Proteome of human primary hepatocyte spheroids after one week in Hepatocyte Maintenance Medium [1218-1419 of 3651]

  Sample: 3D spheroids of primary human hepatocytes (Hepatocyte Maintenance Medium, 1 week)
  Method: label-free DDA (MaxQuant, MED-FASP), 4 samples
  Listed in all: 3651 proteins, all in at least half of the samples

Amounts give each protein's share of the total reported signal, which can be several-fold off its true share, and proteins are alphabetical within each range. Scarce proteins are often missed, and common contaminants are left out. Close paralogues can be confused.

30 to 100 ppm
A0A1W2PNV4 (Actin-related protein 2/3 complex subunit 1A); ABCC2 (ATP-binding cassette sub-family C member 2); ACBD5 (Acyl-CoA-binding domain-containing protein 5); ACSL3 (Fatty acid CoA ligase Acsl3); ACTR1A (Alpha-centractin); ADIRF (Adipogenesis regulatory factor); AGPS (Alkyldihydroxyacetonephosphate synthase, peroxisomal); ALDH18A1 (Delta-1-pyrroline-5-carboxylate synthase); ALG5 (Dolichyl-phosphate beta-glucosyltransferase); AMACR (Alpha-methylacyl-CoA racemase); ANGPTL8 (Angiopoietin-like protein 8); ANO10 (Anoctamin-10); AP1M1 (AP-1 complex subunit mu-1); AP2B1 (AP-2 complex subunit beta); APOL3 (Apolipoprotein L3); APOM (Apolipoprotein M); APOOL (MICOS complex subunit MIC27); ARF5 (ADP-ribosylation factor 5); ASAH1 (Acid ceramidase); ATOX1 (Copper transport protein ATOX1); ATP6V1E1 (V-type proton ATPase subunit E 1); BDH2 (Dehydrogenase/reductase SDR family member 6); BPNT1 (3'(2'),5'-bisphosphate nucleotidase 1); BSG (Basigin).
C2orf72 (Uncharacterized protein C2orf72); C5 (Complement C5); CACYBP (Calcyclin-binding protein); CAMK2D (Calcium/calmodulin-dependent protein kinase type II subunit delta); CAPN2 (Calpain-2 catalytic subunit); CD14 (Monocyte differentiation antigen CD14); CD81 (CD81 antigen); CD9 (CD9 antigen); CDH1 (Cadherin-1); CDK5RAP3 (CDK5 regulatory subunit-associated protein 3); CFI (Complement factor I); CLIC4 (Chloride intracellular channel protein 4); CLINT1 (Clathrin interactor 1); CLPX (ATP-dependent clpX-like chaperone, mitochondrial); COA3 (Cytochrome c oxidase assembly factor 3 homolog, mitochondrial); COL6A1 (Collagen alpha-1(VI) chain); COMTD1 (Catechol O-methyltransferase domain-containing protein 1); COQ8A (Atypical kinase COQ8A, mitochondrial); COQ9 (Ubiquinone biosynthesis protein COQ9, mitochondrial); COX7A2L (Cytochrome c oxidase subunit 7A2-like, mitochondrial); CPB2 (Carboxypeptidase B2); CPOX (Oxygen-dependent coproporphyrinogen-III oxidase, mitochondrial); CTNNB1 (Catenin beta-1); CTSH (Pro-cathepsin H).
CUTA (Protein CutA); CYP4F2 (Cytochrome P450 4F2); DDRGK1 (DDRGK domain-containing protein 1); DDX3X (ATP-dependent RNA helicase DDX3X); DNAJC11 (DnaJ homolog subfamily C member 11); DPAGT1 (UDP-N-acetylglucosamine--dolichyl-phosphate N-acetylglucosaminephosphotransferase); DPM1 (Dolichol-phosphate mannosyltransferase subunit 1); DPM3 (Dolichol-phosphate mannosyltransferase subunit 3); DPYSL2 (Dihydropyrimidinase-related protein 2); EEA1 (Early endosome antigen 1); EIF1AX/EIF1AY (Eukaryotic translation initiation factor 1A, X-chromosomal); EIF3G (Eukaryotic translation initiation factor 3 subunit G); EIF3K (Eukaryotic translation initiation factor 3 subunit K); EIF3M (Eukaryotic translation initiation factor 3 subunit M); EIF4H (Eukaryotic translation initiation factor 4H); ELOB (Elongin-B); ELOC (Elongin-C); ERAP1 (Endoplasmic reticulum aminopeptidase 1); EVI5 (Ecotropic viral integration site 5 protein homolog); EWSR1 (RNA-binding protein EWS); F9 (Coagulation factor IX); FARSB (Phenylalanine--tRNA ligase beta subunit); FUBP1 (Far upstream element-binding protein 1); G3BP1 (Ras GTPase-activating protein-binding protein 1).
GALT (Galactose-1-phosphate uridylyltransferase); GHITM (Growth hormone-inducible transmembrane protein); GLB1 (Beta-galactosidase); GLS2 (Glutaminase liver isoform, mitochondrial); GNAI3 (Guanine nucleotide-binding protein G(i) subunit alpha-3); GNE (Bifunctional UDP-N-acetylglucosamine 2-epimerase/N-acetylmannosamine kinase); GNS (N-acetylglucosamine-6-sulfatase); GSDMD (Gasdermin-D); GSTM3 (Glutathione S-transferase Mu 3); HARS1 (Histidine--tRNA ligase, cytoplasmic); HDHD5 (Haloacid dehalogenase-like hydrolase domain-containing 5); HEBP1 (Heme-binding protein 1); HKDC1 (Hexokinase HKDC1); HMGB1 (High mobility group protein B1); HNRNPDL (Heterogeneous nuclear ribonucleoprotein D-like); HNRNPR (Heterogeneous nuclear ribonucleoprotein R); HUWE1 (E3 ubiquitin-protein ligase HUWE1); IDH3A (Isocitrate dehydrogenase [NAD] subunit alpha, mitochondrial); ILK (Scaffold protein ILK); ITIH2 (Inter-alpha-trypsin inhibitor heavy chain H2); JAGN1 (Protein jagunal homolog 1); KHDRBS1 (KH domain-containing, RNA-binding, signal transduction-associated protein 1); KHSRP (Far upstream element-binding protein 2); KPNA1 (Importin subunit alpha-5).
KYNU (Kynureninase); LARS1 (Leucine--tRNA ligase, cytoplasmic); LRPAP1 (Alpha-2-macroglobulin receptor-associated protein); LRRC47 (Leucine-rich repeat-containing protein 47); LYPLA2 (Acyl-protein thioesterase 2); MARS1 (Methionine--tRNA ligase, cytoplasmic); MCEE (Methylmalonyl-CoA epimerase, mitochondrial); ME1 (NADP-dependent malic enzyme); MIA2 (Melanoma inhibitory activity protein 2); MMAB (Corrinoid adenosyltransferase MMAB); MT-CO1 (Cytochrome c oxidase subunit 1); MT-CO3 (Cytochrome c oxidase subunit 3); NCLN (BOS complex subunit NCLN); NDUFA2 (NADH dehydrogenase [ubiquinone] 1 alpha subcomplex subunit 2); NDUFA7 (NADH dehydrogenase [ubiquinone] 1 alpha subcomplex subunit 7); NDUFV2 (NADH dehydrogenase [ubiquinone] flavoprotein 2, mitochondrial); NLN (Neurolysin, mitochondrial); NOP56 (Nucleolar protein 56); NOP58 (Nucleolar protein 58); NPLOC4 (Nuclear protein localization protein 4 homolog); NSF (Vesicle-fusing ATPase); NUCB2 (Nucleobindin-2); OCIAD1 (OCIA domain-containing protein 1); OTUB1 (Ubiquitin thioesterase OTUB1).
PABPC4 (Polyadenylate-binding protein 4); PAFAH1B1 (Platelet-activating factor acetylhydrolase IB subunit beta); PAK2 (Serine/threonine-protein kinase PAK 2); PALM3 (Paralemmin-3); PARP1 (Poly [ADP-ribose] polymerase 1); PCK1 (Phosphoenolpyruvate carboxykinase, cytosolic [GTP]); PCMT1 (Protein-L-isoaspartate(D-aspartate) O-methyltransferase); PDAP1 (28 kDa heat- and acid-stable phosphoprotein); PFKFB1 (6-phosphofructo-2-kinase/fructose-2,6-bisphosphatase 1); PITPNB (Phosphatidylinositol transfer protein beta isoform); PITRM1 (Presequence protease, mitochondrial); PKP2 (Plakophilin-2); PLAA (Phospholipase A-2-activating protein); POLDIP2 (Polymerase delta-interacting protein 2); PPP1CA (Serine/threonine-protein phosphatase PP1-alpha catalytic subunit); PPP2CB (Serine/threonine-protein phosphatase 2A catalytic subunit beta isoform); PPP6R2 (Serine/threonine-protein phosphatase 6 regulatory subunit 2); PRKAR1A (cAMP-dependent protein kinase type I-alpha regulatory subunit); PRPF8 (Pre-mRNA-processing-splicing factor 8); PSMB6 (Proteasome subunit beta type-6); PSMD7 (26S proteasome non-ATPase regulatory subunit 7); PTGES3 (Prostaglandin E synthase 3); PTMA (Prothymosin alpha); PTRH2 (Peptidyl-tRNA hydrolase 2, mitochondrial).
RMDN3 (Regulator of microtubule dynamics protein 3); RNF213 (E3 ubiquitin-protein ligase RNF213); RPL22 (Large ribosomal subunit protein eL22); RPL30 (Large ribosomal subunit protein eL30); RPL38 (Large ribosomal subunit protein eL38); RPS26/RPS26P11 (Small ribosomal subunit protein eS26); RTRAF (RNA transcription, translation and transport factor protein); S100A6 (Protein S100-A6); SEC24D (Protein transport protein Sec24D); SEC61B (Protein transport protein Sec61 subunit beta); SEL1L (Protein sel-1 homolog 1); SELENOO (Protein adenylyltransferase SelO, mitochondrial); SEPTIN2 (Septin-2); SEPTIN7 (Septin-7); SET/SETSIP (Protein SET); SF3B1 (Splicing factor 3B subunit 1); SFXN2 (Sideroflexin-2); SHPK (Sedoheptulokinase); SLC25A22 (Mitochondrial glutamate carrier 1); SLC38A3 (Sodium-coupled neutral amino acid transporter 3); SLC39A14 (Metal cation symporter ZIP14); SLCO1B1 (Solute carrier organic anion transporter family member 1B1); SNRPD3 (Small nuclear ribonucleoprotein Sm D3); SNTB1 (Beta-1-syntrophin).
SNX2 (Sorting nexin-2); SNX3 (Sorting nexin-3); SNX5 (Sorting nexin-5); SP100 (Nuclear autoantigen Sp-100); SPCS2 (Signal peptidase complex subunit 2); SPTBN2 (Spectrin beta chain, non-erythrocytic 2); SQSTM1 (Sequestosome-1); SRM (Spermidine synthase); SRP54 (Signal recognition particle subunit SRP54); SRP68 (Signal recognition particle subunit SRP68); SRP72 (Signal recognition particle subunit SRP72); SRSF3 (Serine/arginine-rich splicing factor 3); ST6GAL1 (Beta-galactoside alpha-2,6-sialyltransferase 1); STIM1 (Stromal interaction molecule 1); SULT1B1 (Sulfotransferase 1B1); SUMO2 (Small ubiquitin-related modifier 2); TET1 (Methylcytosine dioxygenase TET1); TFAM (Transcription factor A, mitochondrial); TJP2 (Tight junction protein 2); TM9SF3 (Transmembrane 9 superfamily member 3); TMCO1 (Calcium load-activated calcium channel); TOMM22 (Mitochondrial import receptor subunit TOM22 homolog); TOMM7 (Mitochondrial import receptor subunit TOM7 homolog); TSPO (Translocator protein).
TTLL12 (Tubulin--tyrosine ligase-like protein 12); TWF1 (Twinfilin-1); U2AF2 (Splicing factor U2AF 65 kDa subunit); UAP1 (UDP-N-acetylhexosamine pyrophosphorylase); UBQLN1 (Ubiquilin-1); UMPS (Uridine 5'-monophosphate synthase); UQCRQ (Cytochrome b-c1 complex subunit 8); VPS29 (Vacuolar protein sorting-associated protein 29); XPO1 (Exportin-1); XRN2 (5'-3' exoribonuclease 2).